Title: Uncharacterized protein (PF3D7_1422600) in Plasmodium falciparum [Q8ILM7]

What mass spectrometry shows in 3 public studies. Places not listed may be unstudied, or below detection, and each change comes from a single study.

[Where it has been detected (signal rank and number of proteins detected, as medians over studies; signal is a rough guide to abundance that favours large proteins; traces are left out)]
stage V gametocytes	rank 1500 of 2300 (1 study)
asexual blood stage (Plasmodium falciparum with Homo sapiens)	rank 3100 of 5900 (1 study)
cultured cells	rank 2700 of 4200 (1 study)

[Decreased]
GD1 knockout vs wild type, day 3 [Plasmodium falciparum gametocytes in cultured human red blood cells]: 1.8x (n=5)
DPL deletion vs wild type, day 9 [Plasmodium falciparum IGP2 gametocytes in cultured human red blood cells]: 1.7x (n=4)
DPL deletion vs wild type, day 12 [Plasmodium falciparum IGP2 gametocytes in cultured human red blood cells]: 2.2x (n=4)